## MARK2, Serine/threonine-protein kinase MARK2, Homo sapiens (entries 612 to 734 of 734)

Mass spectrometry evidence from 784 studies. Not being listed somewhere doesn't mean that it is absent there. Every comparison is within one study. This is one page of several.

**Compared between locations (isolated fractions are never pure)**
human SW620 colorectal cancer cells | small membrane-bound remnants vs cell lysate | quantified only in SW620 sMB-R (n=3)
Homo sapiens | fibroblast-like synoviocytes vs mesenchymal stromal cells | 2× lower (n=5)
Homo sapiens trophectoderm stem cells | extracellular vesicles vs whole cell lysate | 1.9× higher (n=6)

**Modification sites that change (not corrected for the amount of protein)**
K641 acetylation (Q7KZI7): human JJN3 multiple myeloma cells | KANSL2 knockout vs wild type | 1.3× lower (n=4)
S212 phosphorylation (Q7KZI7): human SU-DHL-4 cells | additional 10% serum (10 min) vs untreated | 98× higher (n=4)
S365 phosphorylation (Q7KZI7): human DLD-1 cells | 10% serum (10 min) vs untreated | 9.1× higher (n=4)
S365 phosphorylation (Q7KZI7): human SU-DHL-4 cells | additional 10% serum (10 min) vs untreated | 7.8× higher (n=4)
S380 phosphorylation (Q7KZI7): human cardiac myocytes (HCM) in culture | 10% serum (10 min) vs untreated | 9× higher (n=4)
S380 phosphorylation (Q7KZI7): human DLD-1 cells | 10% serum (10 min) vs untreated | 12× higher (n=4)
S380 phosphorylation (Q7KZI7): human HaCaT cells | 10% serum (10 min) vs untreated | 9.2× higher (n=4)
S380 phosphorylation (Q7KZI7): human hepatocellular carcinoma cells, phosphopeptide-enriched | glucagon vs vehicle | quantified only in glucagon (n=4)
S380 phosphorylation (Q7KZI7): human MIA PaCa-2 cells | 10% serum (10 min) vs untreated | 13× higher (n=4)
S380 phosphorylation (Q7KZI7): human ML-1 cells | 10% serum (10 min) vs untreated | 1.7× higher (n=4)
S380 phosphorylation (Q7KZI7): human SU-DHL-4 cells | additional 10% serum (10 min) vs untreated | 2× lower (n=4)
S390 phosphorylation (Q7KZI7): human 5637 bladder cancer cells | hypoxia and glucose deprivation vs normoxia and glucose-replete | 2.7× lower (n=3)
S390 phosphorylation (Q7KZI7): human 59M ovarian cancer cells | CT45 siRNA vs control siRNA, untreated | 2.3× lower (n=4)
S390 phosphorylation (Q7KZI7): human A549 cells | HBSS starvation (1 h) vs fed DMEM | 1.6× lower (n=6)
S390 phosphorylation (Q7KZI7): human BL-2 Burkitt lymphoma cells | 30 min anti-IgM stimulation vs unstimulated, both with DMSO solvent | 1.5× lower (n=2)
S390 phosphorylation (Q7KZI7): human cardiac myocytes (HCM) in culture | 10% serum (10 min) vs untreated | 3.9× lower (n=4)
S390 phosphorylation (Q7KZI7): human DLD-1 cells | 10% serum (10 min) vs untreated | 1.8× lower (n=4)
S390 phosphorylation (Q7KZI7): human HaCaT cells | 10% serum (10 min) vs untreated | 2.5× lower (n=4)
S390 phosphorylation (Q7KZI7): human HCT116 cells | Salmonella infection (30 min) vs uninfected | 4.4× lower (n=3)
S390 phosphorylation (Q7KZI7): human HCT116 cells | Salmonella infection (2 h) vs uninfected | 2.2× lower (n=3)
S390 phosphorylation (Q7KZI7): human HCT116 cells | Salmonella infection for 2 h vs 30 min | 1.9× higher (n=3)
S390 phosphorylation (Q7KZI7): human MCF-7 breast cancer cells | FGF4 (1 h) vs untreated | 2.4× lower (n=3)
S390 phosphorylation (Q7KZI7): human OVCAR5 ovarian cancer cells | cisplatin for 24 h vs untreated, V5-CT45 cells | 2.1× lower (n=4)
S390 phosphorylation (Q7KZI7): human PANC-1 pancreatic carcinoma cells | vvDD-IL2 vaccinia virus infection vs mock | 1.9× lower (n=4)
S390 phosphorylation (Q7KZI7): human pluripotent stem cells differentiating into cerebral organoids | 4 days vs 0 min of differentiation | 1.5× lower (n=4)
S390 phosphorylation (Q7KZI7): human SW-480 colorectal adenocarcinoma cells | LB-100 (4 µM, 12 h) vs untreated | 2× higher (n=4)
S398 phosphorylation (Q7KZI7): human retinal pigment epithelial cells | USP7 inhibitor (2 h) vs untreated | 1.5× higher (n=3)
S398 phosphorylation (Q7KZI7): human retinal pigment epithelial cells | okadaic acid vs untreated | 1.5× higher (n=3)
S398 phosphorylation (Q7KZI7): human pluripotent stem cells differentiating into cerebral organoids | 8 days vs 0 min of differentiation | 2.5× higher (n=4)
S40 phosphorylation (Q7KZI7): human 5637 bladder cancer cells | hypoxia and glucose deprivation vs normoxia and glucose-replete | 2.4× lower (n=3)
S40 phosphorylation (Q7KZI7): human BL-2 Burkitt lymphoma cells | 30 min anti-IgM stimulation vs unstimulated, both with DMSO solvent | 1.6× higher (n=2)
S40 phosphorylation (Q7KZI7): washed blood platelets from healthy adult volunteers | CRP-XL (10 µg/ml, 5 min) vs resting | 4.7× higher (n=5)
S40 phosphorylation (Q7KZI7): human cardiac myocytes (HCM) in culture | 10% serum (10 min) vs untreated | 4× higher (n=4)
S40 phosphorylation (Q7KZI7): human DLD-1 cells | 10% serum (10 min) vs untreated | 2.7× higher (n=4)
S40 phosphorylation (Q7KZI7): human HaCaT cells | 10% serum (10 min) vs untreated | 1.6× higher (n=4)
S40 phosphorylation (Q7KZI7): human HepG2 cells | 10% serum (10 min) vs untreated | 2.2× higher (n=4)
S40 phosphorylation (Q7KZI7): human MIA PaCa-2 cells | 10% serum (10 min) vs untreated | 1.6× higher (n=4)
S40 phosphorylation (Q7KZI7): human ML-1 cells | 10% serum (10 min) vs untreated | 2.2× higher (n=4)
S40 phosphorylation (Q7KZI7): human retinal pigment epithelial cells | okadaic acid vs untreated | 2× higher (n=3)
S40 phosphorylation (Q7KZI7): differentiated human SGBS adipocytes at day 12 | 2 µM rosiglitazone vs solvent control | 2.4× higher (n=4)
S40 phosphorylation (Q7KZI7): human skin-derived mast cells cultured from skin | SCF (8 min) vs untreated | quantified only in SCF 8 min (n=3)
S40 phosphorylation (Q7KZI7): human skin-derived mast cells cultured from foreskin tissue | SCF (8 min) vs untreated | quantified only in SCF 8 min (n=3)
S40 phosphorylation (Q7KZI7): human SW-480 colorectal adenocarcinoma cells | LB-100 (4 µM, 12 h) vs untreated | 3.5× higher (n=4)
S400 phosphorylation (Q7KZI7): human iPSC-derived alveolar epithelial type 2 cells carrying doxycycline-inducible KRAS G12D | doxycycline-induced KRAS G12D vs vehicle | 1.4× lower (n=4)
S400 phosphorylation (Q7KZI7): human skin-derived mast cells cultured from skin | SCF (8 min) vs untreated | quantified only in SCF 8 min (n=3)
S400 phosphorylation (Q7KZI7): human skin-derived mast cells cultured from skin | SCF (30 min) vs untreated | quantified only in SCF 30 min (n=3)
S400 phosphorylation (Q7KZI7): human skin-derived mast cells cultured from foreskin tissue | SCF (8 min) vs untreated | quantified only in SCF 8 min (n=3)
S400 phosphorylation (Q7KZI7): human skin-derived mast cells cultured from foreskin tissue | SCF (30 min) vs untreated | quantified only in SCF 30 min (n=3)
S400 phosphorylation (Q7KZI7): CMAS knockout THP-1 macrophages stimulated with LPS | lipid-tethered Siglec-9 glycopolypeptide vs vehicle, both with LPS for 5 min | 1.4× lower (n=3)
S409 phosphorylation (Q7KZI7): human DLD-1 cells | 10% serum (10 min) vs untreated | 3.5× higher (n=4)
S409 phosphorylation (Q7KZI7): human HaCaT cells | 10% serum (10 min) vs untreated | 2.1× higher (n=4)
S409 phosphorylation (Q7KZI7): human hepatocellular carcinoma cells, phosphopeptide-enriched | glucagon vs vehicle | quantified only in glucagon (n=4)
S409 phosphorylation (Q7KZI7): human MIA PaCa-2 cells | 10% serum (10 min) vs untreated | 1.7× higher (n=4)
S456 phosphorylation (Q7KZI7): washed blood platelets from healthy adult volunteers | CRP-XL (10 µg/ml, 5 min) vs resting | 2.1× lower (n=5)
S456 phosphorylation (Q7KZI7): human cardiac myocytes (HCM) in culture | 10% serum (10 min) vs untreated | 1.7× lower (n=4)
S456 phosphorylation (Q7KZI7): human HaCaT cells | 10% serum (10 min) vs untreated | 2× lower (n=4)
S456 phosphorylation (Q7KZI7): human HCT116 cells | Salmonella infection (30 min) vs uninfected | 2.3× lower (n=3)
S456 phosphorylation (Q7KZI7): human HCT116 cells | Salmonella infection for 2 h vs 30 min | 1.6× higher (n=3)
S456 phosphorylation (Q7KZI7): human HEK293 cells | 14H SGK inhibitor vs DMSO, both with IGF1 | 2.5× lower (n=3)
S456 phosphorylation (Q7KZI7): human Jurkat T cells | activation for 15 min vs unstimulated | 1.7× lower (n=3)
S456 phosphorylation (Q7KZI7): human Jurkat T cells | activation for 6 h vs unstimulated | 1.8× lower (n=3)
S456 phosphorylation (Q7KZI7): human MIA PaCa-2 cells | 10% serum (10 min) vs untreated | 2.2× lower (n=4)
S456 phosphorylation (Q7KZI7): human ML-1 cells | 10% serum (10 min) vs untreated | 1.8× lower (n=4)
S456 phosphorylation (Q7KZI7): human OVCAR5 ovarian cancer cells | cisplatin for 24 h vs untreated, V5-CT45 cells | 1.9× lower (n=4)
S456 phosphorylation (Q7KZI7): human RC-K8 lymphoma cell clones | ZNF217 knockout vs wild type | 2.5× higher (n=4)
S456 phosphorylation (Q7KZI7): human RPE-1 retinal pigment epithelial cells | DYRK1A(WT)-SFB overexpression vs parental | 1.6× lower (n=4)
S456 phosphorylation (Q7KZI7): human skin-derived mast cells cultured from skin | SCF (8 min) vs untreated | 2.1× lower (n=3)
S456 phosphorylation (Q7KZI7): human skin-derived mast cells cultured from skin | SCF (30 min) vs untreated | 2.2× lower (n=3)
S456 phosphorylation (Q7KZI7): human skin-derived mast cells cultured from foreskin tissue | SCF (8 min) vs untreated | 2.8× lower (n=3)
S456 phosphorylation (Q7KZI7): human skin-derived mast cells cultured from foreskin tissue | SCF (30 min) vs untreated | 2.2× lower (n=3)
S471 phosphorylation (Q7KZI7): human ML-1 cells | 10% serum (10 min) vs untreated | 27× lower (n=4)
S479 phosphorylation (Q7KZI7): human HCT116 cells | Salmonella infection (30 min) vs uninfected | 1.5× lower (n=3)
S486 phosphorylation (Q7KZI7): human BL-2 Burkitt lymphoma cells | 30 min anti-IgM stimulation vs unstimulated, both with DMSO solvent | 1.5× lower (n=2)
S486 phosphorylation (Q7KZI7): human foreskin fibroblast HFF-1 cells | monkeypox virus infection (24 h) vs mock | 1.7× lower (n=5)
S486 phosphorylation (Q7KZI7): human OE19 oesophageal adenocarcinoma cells | lapatinib (24 h) vs DMSO | 1.7× higher (n=3)
S486 phosphorylation (Q7KZI7): human retinal pigment epithelial cells | USP7 inhibitor (2 h) vs untreated | 1.6× lower (n=3)
S498 phosphorylation (Q7KZI7): human BL-2 Burkitt lymphoma cells | 30 min anti-IgM stimulation vs unstimulated, both with DMSO solvent | 1.8× higher (n=2)
S498 phosphorylation (Q7KZI7): human cardiac myocytes (HCM) in culture | 10% serum (10 min) vs untreated | 3.5× lower (n=4)
S498 phosphorylation (Q7KZI7): human skin-derived mast cells cultured from skin | SCF (8 min) vs untreated | 3.9× higher (n=3)
S517 phosphorylation (Q7KZI7): human BT-474 cells | 10% serum (10 min) vs untreated | 14× lower (n=4)
S517 phosphorylation (Q7KZI7): human OVCAR5 ovarian cancer cells | cisplatin for 24 h vs untreated, V5 control cells | quantified only in V5 cisplatin 24h (n=4)
S517 phosphorylation (Q7KZI7): human OVCAR5 ovarian cancer cells | cisplatin for 24 h vs untreated, V5-CT45 cells | quantified only in CT45 cisplatin 24h (n=4)
S533 phosphorylation (Q7KZI7): human BT-474 cells | 10% serum (10 min) vs untreated | 1.7× lower (n=4)
S535 phosphorylation (Q7KZI7): human retinal pigment epithelial cells | okadaic acid vs untreated | 2.4× higher (n=3)
S535 phosphorylation (Q7KZI7): human SW-480 colorectal adenocarcinoma cells | LB-100 (4 µM, 12 h) vs untreated | quantified only in LB-100 (n=4)
S551 phosphorylation (Q7KZI7): human BT-474 cells | 10% serum (10 min) vs untreated | 44× higher (n=4)
S569 phosphorylation (Q7KZI7): human 5637 bladder cancer cells | hypoxia and glucose deprivation vs normoxia and glucose-replete | quantified only in 5637 normoxia (n=3)
S569 phosphorylation (Q7KZI7): human skin-derived mast cells cultured from skin | SCF (8 min) vs untreated | 2.1× lower (n=3)
S569 phosphorylation (Q7KZI7): human skin-derived mast cells cultured from foreskin tissue | SCF (8 min) vs untreated | 2.1× lower (n=3)
S571 phosphorylation (Q7KZI7): human 59M ovarian cancer cells | CT45 siRNA vs control siRNA, untreated | 1.8× lower (n=4)
S571 phosphorylation (Q7KZI7): human 59M ovarian cancer cells | CT45 siRNA vs control siRNA, carboplatin | 1.9× lower (n=4)
S571 phosphorylation (Q7KZI7): human A549 cells | HBSS starvation (1 h) vs fed DMEM | 1.7× higher (n=6)
S571 phosphorylation (Q7KZI7): human pluripotent stem cells differentiating into cerebral organoids | 8 days vs 0 min of differentiation | 1.7× higher (n=4)
S571 phosphorylation (Q7KZI7): human WTC11 induced pluripotent stem cells in pluripotency medium | hypertonic shock for 5 min vs untreated control | 3.4× higher (n=4)
S576 phosphorylation (Q7KZI7): human OVCAR5 ovarian cancer cells | cisplatin for 24 h vs untreated, V5-CT45 cells | 1.8× higher (n=4)
S619 phosphorylation (Q7KZI7): human ACHN kidney cancer cells with RICTOR shRNA vs human ACHN kidney cancer cells with scrambled shRNA | RICTOR shRNA vs scrambled shRNA, both not irradiated | 3× higher (n=4)
S619 phosphorylation (Q7KZI7): human HCT116 cells | Salmonella infection (30 min) vs uninfected | 2.5× lower (n=3)
S619 phosphorylation (Q7KZI7): human HCT116 cells | Salmonella infection (2 h) vs uninfected | 1.9× lower (n=3)
S619 phosphorylation (Q7KZI7): human ML-1 cells | 10% serum (10 min) vs untreated | 1.6× higher (n=4)
S619 phosphorylation (Q7KZI7): human OVCAR5 ovarian cancer cells | cisplatin for 24 h vs untreated, V5 control cells | 1.6× higher (n=4)
S619 phosphorylation (Q7KZI7): human RPE1 epithelial cells | DYRK1B-SFB overexpression (doxycycline, 36 h) vs DYRK1B control line | 2× lower (n=2)
S619 phosphorylation (Q7KZI7): human RPE-1 retinal pigment epithelial cells | kinase-dead DYRK1A(K188R)-SFB vs wild-type DYRK1A-SFB overexpression | 1.4× higher (n=4)
S619 phosphorylation (Q7KZI7): human SW-480 colorectal adenocarcinoma cells | LB-100 (4 µM, 12 h) vs untreated | 1.8× higher (n=4)
S621 phosphorylation (Q7KZI7): human OVCAR5 ovarian cancer cells | cisplatin for 24 h vs untreated, V5-CT45 cells | 3× higher (n=4)
S624 phosphorylation (Q7KZI7): human BT-474 cells | 10% serum (10 min) vs untreated | 65× higher (n=4)
S631 phosphorylation (Q7KZI7): human cardiac myocytes (HCM) in culture | 10% serum (10 min) vs untreated | 1.9× lower (n=4)
S631 phosphorylation (Q7KZI7): human HaCaT cells | 10% serum (10 min) vs untreated | 1.8× lower (n=4)
S631 phosphorylation (Q7KZI7): human ML-1 cells | 10% serum (10 min) vs untreated | 1.5× lower (n=4)
S631 phosphorylation (Q7KZI7): human RPE1 epithelial cells | DYRK1B-SFB overexpression (doxycycline, 36 h) vs DYRK1B control line | 1.3× lower (n=2)
S631 phosphorylation (Q7KZI7): human SW-480 colorectal adenocarcinoma cells | LB-100 (4 µM, 12 h) vs untreated | quantified only in LB-100 (n=4)
S633 phosphorylation (Q7KZI7): human retinal pigment epithelial cells | USP7 inhibitor (4 h) vs untreated | 1.5× higher (n=2)
S633 phosphorylation (Q7KZI7): human retinal pigment epithelial cells | okadaic acid vs untreated | 2.6× higher (n=3)
S722 phosphorylation (Q7KZI7): human BT-474 cells | 10% serum (10 min) vs untreated | 15× lower (n=4)
T467 phosphorylation (Q7KZI7): human NCI-H358 lung cancer cells | MRTX1257 (24 h) vs DMSO | 1.5× higher (n=4)
T467 phosphorylation (Q7KZI7): human HaCaT cells | 10% serum (10 min) vs untreated | 15× lower (n=4)
T515 phosphorylation (Q7KZI7): human OVCAR5 ovarian cancer cells | cisplatin for 24 h vs untreated, V5-CT45 cells | quantified only in CT45 cisplatin 24h (n=4)
T560 phosphorylation (Q7KZI7): human DLD-1 cells | 10% serum (10 min) vs untreated | 11× higher (n=4)
T596 phosphorylation (Q7KZI7): human OVCAR5 ovarian cancer cells | cisplatin for 24 h vs untreated, V5-CT45 cells | 2.1× lower (n=4)
T596 phosphorylation (Q7KZI7): human RPE-1 retinal pigment epithelial cells | DYRK1A(WT)-SFB overexpression vs parental | 1.4× lower (n=4)
T596 phosphorylation (Q7KZI7): human RPE-1 retinal pigment epithelial cells | kinase-dead DYRK1A(K188R)-SFB vs wild-type DYRK1A-SFB overexpression | 1.5× higher (n=4)